== Clcn3 (H(+)/Cl(-) exchange transporter 3), Rattus norvegicus ==

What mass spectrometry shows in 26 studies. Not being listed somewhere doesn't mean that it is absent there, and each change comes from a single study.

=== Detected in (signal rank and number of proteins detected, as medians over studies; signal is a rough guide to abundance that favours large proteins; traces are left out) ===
  lateral septum	rank 1600 of 3800 (1 study)
  hippocampus	rank 2100 of 5600 (5 studies, 1800 to 3600)
  brain	rank 2300 of 6100 (2 studies, 1700 to 3000)
  spinal cord	rank 2300 of 5500 (4 studies, 1300 to 2800)
  oligodendrocyte precursor cells	rank 1800 of 3400 (1 study)
  frontal cortex	rank 2400 of 5800 (2 studies, 2300 to 2500)
  INS-1E cells	rank 3300 of 10000 (1 study)
  cultured neuronal cells	rank 2700 of 6300 (1 study)
  neurointermediate lobe of pituitary	rank 2900 of 7400 (2 studies, 2400 to 3400)
  INS-1 832/13 cells	rank 2000 of 3200 (1 study)
  cortical neurons	rank 2800 of 4700 (1 study)
  heart	rank 3400 of 6700 (1 study)
  medial amygdala	rank 3000 of 4500 (1 study)

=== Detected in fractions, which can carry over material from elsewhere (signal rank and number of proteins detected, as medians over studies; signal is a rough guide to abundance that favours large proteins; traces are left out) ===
  brain, synaptic vesicles	rank 550 of 3200 (1 study)
  INS-1E cells, membranes	rank 1700 of 9300 (1 study)
  frontal cortex, synaptosomes	rank 2000 of 6700 (1 study)

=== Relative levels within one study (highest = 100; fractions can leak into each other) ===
  fractions of INS-1E cells: membranes 100, nucleus 50, whole 45, cytoplasm 14

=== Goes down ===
  3 days of differentiation vs undifferentiated myoblasts [membrane-enriched fraction of rat L6 myoblast cell line differentiated into myotubes]: 1.4-fold (n=3)
  7-day myotubes vs undifferentiated myoblasts [membrane-enriched fraction of rat L6 myoblast cell line differentiated into myotubes]: 2-fold (n=3)

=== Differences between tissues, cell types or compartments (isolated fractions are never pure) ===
  synaptic vesicle fraction vs synaptosome fraction [Rattus norvegicus brain]: 4.1-fold higher (n=3)
  cytoplasm vs total lysate [Rattus norvegicus INS-1E cells]: 4.4-fold lower (n=3)
  membrane fraction vs total lysate [Rattus norvegicus INS-1E cells]: 1.8-fold higher (n=3)